## S-acylated proteins in ZDHHC20 knockout versus wild-type human HEK293T cells, captured by alkyne-palmitate labelling

ZDHHC20 is one of 23 human ZDHHC palmitoyl transferases, which attach palmitate and other long fatty acyl chains to cysteine residues of substrate proteins. Parental HEK293T cells and two CRISPR/Cas9 ZDHHC20 knockout clones were labelled with alkyne palmitic acid (YnPal), and labelled proteins were clicked to biotin and enriched on NeutrAvidin beads. Loss of a single ZDHHC can be masked by other family members acting on overlapping substrates.

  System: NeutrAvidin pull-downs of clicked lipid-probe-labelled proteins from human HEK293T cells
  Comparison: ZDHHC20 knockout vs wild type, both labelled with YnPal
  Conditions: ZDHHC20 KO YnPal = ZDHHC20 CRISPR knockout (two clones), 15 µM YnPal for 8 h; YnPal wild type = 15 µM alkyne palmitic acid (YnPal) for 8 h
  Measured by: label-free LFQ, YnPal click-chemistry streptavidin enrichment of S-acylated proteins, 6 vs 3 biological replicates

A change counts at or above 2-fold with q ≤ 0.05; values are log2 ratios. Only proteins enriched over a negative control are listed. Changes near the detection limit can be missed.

Of 1616 proteins tested, 2 were higher and 1 lower in “ZDHHC20 KO YnPal” than in “YnPal wild type”.

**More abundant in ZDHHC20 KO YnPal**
  LSR — +2.4, 6/6 agree
  GNA11 — +1.1, 6/6 agree

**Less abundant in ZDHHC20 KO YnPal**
  NDUFS3 — -1.5, 3/3 agree

Very few S-acylated proteins differ between knockout and parental cells, suggesting substantial redundancy among ZDHHC enzymes for this substrate pool. ZDHHC20 itself was detected in only one wild-type sample and in none of the knockout samples, too few values to confirm the knockout from these data. The six knockout samples come from only two separately derived clones, so they are not six independent knockouts.